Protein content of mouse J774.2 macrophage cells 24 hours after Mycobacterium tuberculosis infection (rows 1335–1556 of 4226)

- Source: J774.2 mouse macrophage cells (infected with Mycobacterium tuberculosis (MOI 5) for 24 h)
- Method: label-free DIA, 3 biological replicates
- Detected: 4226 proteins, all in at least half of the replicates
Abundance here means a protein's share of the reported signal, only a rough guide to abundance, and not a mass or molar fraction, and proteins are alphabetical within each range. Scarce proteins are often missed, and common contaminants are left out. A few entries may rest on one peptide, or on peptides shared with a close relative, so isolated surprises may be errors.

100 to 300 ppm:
symbol	protein
Aarsd1	Alanyl-tRNA editing protein Aarsd1
Acsl1	Long-chain-fatty-acid--CoA ligase 1
Anxa6	Annexin A6
Arglu1	Arginine and glutamate-rich protein 1
Arhgap17	Rho GTPase-activating protein 17
Arpp19	cAMP-regulated phosphoprotein 19
Bcat2	Branched-chain-amino-acid aminotransferase, mitochondrial
Bin2	Bridging integrator 2
Cbx5	Chromobox protein homolog 5
Cd2ap	CD2-associated protein
Cd68	Macrosialin
Cept1	Choline/ethanolaminephosphotransferase 1
Copg2	Coatomer subunit gamma-2
Ctsl	Procathepsin L
Dck	Deoxycytidine kinase
Dpp3	Dipeptidyl peptidase 3
Echs1	Enoyl-CoA hydratase, mitochondrial
Eif1a	Eukaryotic translation initiation factor 1A
Eif4ebp1	Eukaryotic translation initiation factor 4E-binding protein 1
Evi2b	Protein EVI2B
Fam136a	Protein FAM136A
Fam98b	Protein FAM98B
Fcgr1	High affinity immunoglobulin gamma Fc receptor I
Fkbp3	Peptidyl-prolyl cis-trans isomerase FKBP3
Frg1	Protein FRG1
Fxr2	RNA-binding protein FXR2
Gmfb	Glia maturation factor beta
Gps1	COP9 signalosome complex subunit 1
Hmga1	High mobility group protein HMG-I/HMG-Y
Hnrnph2	Heterogeneous nuclear ribonucleoprotein H2
Ik	Protein Red
Irgm1	Immunity-related GTPase family M protein 1
Itga5	Integrin alpha-5
Kpna2	Importin subunit alpha-1
Lap3	Cytosol aminopeptidase
Lrrfip1	Leucine-rich repeat flightless-interacting protein 1
Magoh	Protein mago nashi homolog
Mospd2	Motile sperm domain-containing protein 2
Mta2	Metastasis-associated protein MTA2
Mtarc2	Mitochondrial amidoxime reducing component 2
Mtx1	Metaxin-1
Mycbp	c-Myc-binding protein
Nbn	Nibrin
Ncln	BOS complex subunit NCLN
Ndufb10	NADH dehydrogenase [ubiquinone] 1 beta subcomplex subunit 10
Ndufs3	NADH dehydrogenase [ubiquinone] iron-sulfur protein 3, mitochondrial
Nedd8	Ubiquitin-like protein NEDD8
Nob1	RNA-binding protein NOB1
Numa1	Nuclear mitotic apparatus protein 1
Pals2	Protein PALS2
Pea15	Astrocytic phosphoprotein PEA-15
Phf5a	PHD finger-like domain-containing protein 5A
Ppig	Peptidyl-prolyl cis-trans isomerase G
Ppp1r18	Phostensin
Ppp4c	Serine/threonine-protein phosphatase 4 catalytic subunit
Ppp6c	Serine/threonine-protein phosphatase 6 catalytic subunit
Pycr3	Pyrroline-5-carboxylate reductase 3
Rab31	Ras-related protein Rab-31
Raly	RNA-binding protein Raly
Rigi	Antiviral innate immune response receptor RIG-I
Riok3	Serine/threonine-protein kinase RIO3
Rtn3	Reticulon-3
Sdf2l1	Stromal cell-derived factor 2-like protein 1
Sf3b6	Splicing factor 3B subunit 6
Slc27a4	Long-chain fatty acid transport protein 4
Sms	Spermine synthase
Son	Protein SON
Tes	Testin
Ttll12	Tubulin--tyrosine ligase-like protein 12
Uqcrfs1	Cytochrome b-c1 complex subunit Rieske, mitochondrial
Vcl	Vinculin
Zc3h15	Zinc finger CCCH domain-containing protein 15

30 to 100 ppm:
symbol	protein name
Abcf2	ATP-binding cassette sub-family F member 2
Acads	Short-chain specific acyl-CoA dehydrogenase, mitochondrial
Acadsb	Short/branched chain specific acyl-CoA dehydrogenase, mitochondrial
Aco1	Cytoplasmic aconitate hydratase
Acsl3	Fatty acid CoA ligase Acsl3
Actn1	Alpha-actinin-1
Acy1	Aminoacylase-1
Adk	Adenosine kinase
Apmap	Adipocyte plasma membrane-associated protein
Apobr	Apolipoprotein B receptor
Arap1	Arf-GAP with Rho-GAP domain, ANK repeat and PH domain-containing protein 1
Arf6	ADP-ribosylation factor 6
Arl8b	ADP-ribosylation factor-like protein 8B
Atad1	Outer mitochondrial transmembrane helix translocase
Atg7	Ubiquitin-like modifier-activating enzyme ATG7
Atp5mk	ATP synthase F(0) complex subunit k, mitochondrial
Atp6ap1	V-type proton ATPase subunit S1
Bccip	BRCA2 and CDKN1A-interacting protein
Bid	BH3-interacting domain death agonist
Brix1	Ribosome biogenesis protein BRX1 homolog
Brk1	Protein BRICK1
Brox	BRO1 domain-containing protein BROX
C3	Complement C3
Capn2	Calpain-2 catalytic subunit
Capns1	Calpain small subunit 1
Casp3	Caspase-3
Casp8	Caspase-8
Ccs	Copper chaperone for superoxide dismutase
Cdc123	Translation initiation factor eIF2 assembly protein
Chchd3	MICOS complex subunit Mic19
Cherp	Calcium homeostasis endoplasmic reticulum protein
Cluh	Clustered mitochondria protein homolog
Cops3	COP9 signalosome complex subunit 3
Coro7	Coronin-7
Cox7b	Cytochrome c oxidase subunit 7B, mitochondrial
Cpne1	Copine-1
Cpsf7	Cleavage and polyadenylation specificity factor subunit 7
Creb1	Cyclic AMP-responsive element-binding protein 1
Creg1	Protein CREG1
Csk	Tyrosine-protein kinase CSK
Csnk2a1	Casein kinase II subunit alpha
Csrp1	Cysteine and glycine-rich protein 1
Ctsc	Dipeptidyl peptidase 1
Dbnl	Drebrin-like protein
Ddx47	Probable ATP-dependent RNA helicase DDX47
Degs1	Sphingolipid delta(4)-desaturase DES1
Diaph1	Protein diaphanous homolog 1
Dnajb11	DnaJ homolog subfamily B member 11
Dohh	Deoxyhypusine hydroxylase
Dync1i2	Cytoplasmic dynein 1 intermediate chain 2
Ebna1bp2	Probable rRNA-processing protein EBP2
Eea1	Early endosome antigen 1
Emc4	ER membrane protein complex subunit 4
Enoph1	Enolase-phosphatase E1
Ensa	Alpha-endosulfine
Epb41l2	Band 4.1-like protein 2
Fkbp8	Peptidyl-prolyl cis-trans isomerase FKBP8
G3bp2	Ras GTPase-activating protein-binding protein 2
Gabarapl1	Gamma-aminobutyric acid receptor-associated protein-like 1
Gpx1	Glutathione peroxidase 1
Grk2	Beta-adrenergic receptor kinase 1
Hdac1	Histone deacetylase 1
Hexim1	Protein HEXIM1
Hkdc1	Hexokinase HKDC1
Hnrnpl	Heterogeneous nuclear ribonucleoprotein L
Hpcal1	Hippocalcin-like protein 1
Hspa14	Heat shock 70 kDa protein 14
Htatip2	Protein HTATIP2
Icam1	Intercellular adhesion molecule 1
Ifi204	Interferon-activable protein 204
Ifi30	Gamma-interferon-inducible lysosomal thiol reductase
Impa2	Inositol monophosphatase 2
Ipo9	Importin-9
Irf5	Interferon regulatory factor 5
Kcnab2	Voltage-gated potassium channel subunit beta-2
Lamtor2	Ragulator complex protein LAMTOR2
Larp1	La-related protein 1
Lrrc47	Leucine-rich repeat-containing protein 47
Lta4h	Leukotriene A-4 hydrolase
Luc7l3	Luc7-like protein 3
Map1lc3b	Microtubule-associated protein 1 light chain 3 beta
Map1s	Microtubule-associated protein 1S
Mcts1	Malignant T-cell-amplified sequence 1
Me2	NAD-dependent malic enzyme, mitochondrial
Micos13	MICOS complex subunit MIC13
Mlec	Malectin
Mrpl14	Large ribosomal subunit protein uL14m
Myadm	Myeloid-associated differentiation marker
Myh10	Myosin-10
Myof	Myoferlin
Ndufb3	NADH dehydrogenase [ubiquinone] 1 beta subcomplex subunit 3
Ndufs6	NADH dehydrogenase [ubiquinone] iron-sulfur protein 6, mitochondrial
Necap2	Adaptin ear-binding coat-associated protein 2
Nfkb2	Nuclear factor NF-kappa-B p100 subunit
Nif3l1	NIF3-like protein 1
Nifk	MKI67 FHA domain-interacting nucleolar phosphoprotein
Nle1	Notchless protein homolog 1
Nup62	Nuclear pore glycoprotein p62
Ogt	UDP-N-acetylglucosamine--peptide N-acetylglucosaminyltransferase 110 kDa subunit
Pcyt2	Ethanolamine-phosphate cytidylyltransferase
Pdhx	Pyruvate dehydrogenase protein X component, mitochondrial
Pgp	Glycerol-3-phosphate phosphatase
Pitrm1	Presequence protease, mitochondrial
Pkn1	Serine/threonine-protein kinase N1
Plaa	Phospholipase A-2-activating protein
Plgrkt	Plasminogen receptor (KT)
Ppp1cb	Serine/threonine-protein phosphatase PP1-beta catalytic subunit
Ppp3cb	Serine/threonine-protein phosphatase 2B catalytic subunit beta isoform
Pqbp1	Polyglutamine-binding protein 1
Prkar2a	cAMP-dependent protein kinase type II-alpha regulatory subunit
Psmb9	Proteasome subunit beta type-9
Pum3	Pumilio homolog 3
Pwp1	Periodic tryptophan protein 1 homolog
Pygb	Glycogen phosphorylase, brain form
Rbm25	RNA-binding protein 25
Rbms1	RNA-binding motif, single-stranded-interacting protein 1
Rnf7	RING-box protein 2
Rnmt	mRNA cap guanine-N(7) methyltransferase
Rnps1	RNA-binding protein with serine-rich domain 1
Rraga	Ras-related GTP-binding protein A
Rragc	Ras-related GTP-binding protein C
Rrs1	Ribosome biogenesis regulatory protein homolog
Scamp2	Secretory carrier-associated membrane protein 2
Scpep1	Retinoid-inducible serine carboxypeptidase
Sec13	Protein SEC13 homolog
Seh1l	Nucleoporin SEH1
Sephs1	Selenide, water dikinase 1
Sirpa	Tyrosine-protein phosphatase non-receptor type substrate 1
Slc12a4	Solute carrier family 12 member 4
Snrpa	U1 small nuclear ribonucleoprotein A
Snx18	Sorting nexin-18
Sp110	Sp110 nuclear body protein
Srpk1	SRSF protein kinase 1
Srprb	Signal recognition particle receptor subunit beta
Surf4	Surfeit locus protein 4
Tlr2	Toll-like receptor 2
Tm9sf2	Transmembrane 9 superfamily member 2
Tmx3	Protein disulfide-isomerase TMX3
Trim25	E3 ubiquitin/ISG15 ligase TRIM25
Trmt2a	tRNA (uracil-5-)-methyltransferase homolog A
Uba3	NEDD8-activating enzyme E1 catalytic subunit
Ube2t	Ubiquitin-conjugating enzyme E2 T
Ufd1	Ubiquitin recognition factor in ER-associated degradation protein 1
Uqcrq	Cytochrome b-c1 complex subunit 8
Usp4	Ubiquitin carboxyl-terminal hydrolase 4
Vamp8	Vesicle-associated membrane protein 8
Was	Actin nucleation-promoting factor WAS
Wdr3	WD repeat-containing protein 3
Yme1l1	ATP-dependent zinc metalloprotease YME1L1
Ythdf3	YTH domain-containing family protein 3